**Leishmania donovani LDBPK_151200 (60S acidic ribosomal protein P2)**

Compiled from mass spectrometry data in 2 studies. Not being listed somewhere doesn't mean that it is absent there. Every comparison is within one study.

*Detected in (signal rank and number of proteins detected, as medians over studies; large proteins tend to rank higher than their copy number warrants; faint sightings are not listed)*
cultured cells	rank 1000 of 5800 (2 studies, 440 to 1600)
axenic amastigotes	rank 710 of 2500 (1 study)

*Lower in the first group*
48 h putrescine starvation vs putrescine-supplemented 0 h [Leishmania donovani ornithine decarboxylase deletion (del-odc) promastigotes]: 1.8× (n=3)